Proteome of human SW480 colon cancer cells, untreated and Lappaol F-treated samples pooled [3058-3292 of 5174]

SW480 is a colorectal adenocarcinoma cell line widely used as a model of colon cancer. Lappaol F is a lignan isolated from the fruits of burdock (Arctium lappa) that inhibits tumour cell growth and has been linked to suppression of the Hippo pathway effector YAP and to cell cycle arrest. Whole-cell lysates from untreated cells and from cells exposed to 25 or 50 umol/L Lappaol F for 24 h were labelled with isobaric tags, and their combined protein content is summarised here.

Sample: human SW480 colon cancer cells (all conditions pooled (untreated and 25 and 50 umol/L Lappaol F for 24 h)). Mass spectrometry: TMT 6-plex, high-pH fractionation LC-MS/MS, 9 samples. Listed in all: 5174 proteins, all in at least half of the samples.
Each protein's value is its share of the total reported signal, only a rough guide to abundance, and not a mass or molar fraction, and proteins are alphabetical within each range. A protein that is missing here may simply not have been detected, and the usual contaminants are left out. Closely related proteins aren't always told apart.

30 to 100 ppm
- ABCB6
- ABCC2
- ABHD11
- ACAA2
- ACAT2
- ACSF3
- ADNP2
- ADPGK
- AGK
- AGO1/AGO3/AGO4
- AK6
- AKAP17A
- AKT1S1
- ANAPC2
- ANKLE2
- APOO
- ARAP1
- ARHGAP27
- ARHGEF16
- ARMC10
- ARMC6
- ARPC5L
- ARRB1
- ASAH1
- ASB6
- ATAT1
- ATG7
- ATP6V1D
- ATP6V1G1
- ATXN7L3B
- BCL9L
- BPNT2
- C8orf33
- CASP3
- CCDC25
- CCND1
- CD109
- CD46
- CD59
- CD63
- CD9
- CDC123
- CDC37L1
- CDC42BPG
- CHMP1B
- CHMP5
- CNNM3
- CNOT9
- COASY
- COL6A1
- COQ5
- COX16
- CPSF4
- CTDSPL2
- CUTC
- CYB5B
- DENND4C
- DENR
- DNAJA4
- DUS3L
- ECM1
- EHD2
- EIF2AK4
- EIF4ENIF1
- ELOA
- EMC2
- ENO2
- ENTPD6
- EP400
- ERCC3
- ERCC6
- ERI1
- ESPN
- ETFDH
- EXD2
- EXOSC5
- FASTKD5
- FER
- FNBP4
- FNDC3B
- FTL
- GABPA
- GALM
- GAMT
- GATD1
- GCA
- GEMIN4
- GET3
- GET4
- GFER
- GLA
- GNAI1
- GOSR1
- GPD1L
- GRK2
- GTF2H1
- HAUS3
- HEBP2
- HMGA2
- HPS6
- HUS1
- HYPK
- INPP5F
- IPO11
- ISY1
- IVD
- KLHL11
- KNOP1
- LBR
- LDLR
- LRRC1
- LSM2
- LSM8
- MAOB
- MAPK3
- MARCKS
- MBD2
- MED4
- MESD
- MINK1
- MOB1A/MOB1B
- MPG
- MRM1
- MRPL14
- MRPL41
- MRPS26
- MT-CO2
- MTERF4
- MYCBP2
- MYD88
- MYL6B
- NAGA
- NAGK
- NCOA4
- NCOR2
- NCS1
- NDUFB3
- NEDD1
- NELFB
- NFS1
- NIPSNAP3A
- NQO2
- NR2F2/NR2F1
- NSMCE1
- NUDT1
- NUF2
- NUP43
- NUP62
- OCRL
- ORC5
- PAK4
- PHF3
- PI4K2A
- PLD3
- PMM1
- PNPLA2
- POMP
- PPIL3
- PTER
- PTPN2
- PTPRF
- PTRHD1
- PYCR3
- RAMAC
- RAP2B/RAP2A
- RAVER2
- RBM33
- RBM42
- RBX1
- RDH14
- RECQL4
- RHOC
- RMDN3
- RMND5A
- RPE
- RPF1
- RSRC2
- SAR1B
- SCARB2
- SELENOO
- SETX
- SF3B5
- SIAE
- SLC25A10
- SLC25A12
- SLC35B2
- SLC39A7
- SLMAP
- SMC6
- SOAT1
- SP100
- SPECC1L
- SSR3
- STAG1
- STON2
- STX1A
- STX5
- STX6
- SYNRG
- SYVN1
- SZRD1
- TASOR
- TAX1BP1
- TECR
- TGS1
- THOC6
- TIA1
- TIMM23/TIMM23B
- TIMMDC1
- TLN2
- TM9SF3
- TMEM192
- TMEM205
- TMEM33
- TMSB4X
- TPD52L1
- TRIM24
- TRIM26
- UBE2C
- UBLCP1
- UBP1
- UBR3
- UQCRH
- USE1
- VAMP8
- WASH3P/WASH2P/WASH6P/…
- WDR48
- YBEY
- YIPF3
- ZBTB11
- ZFYVE1
- ZNF207
- ZNF24
- ZNF787
- ZNHIT6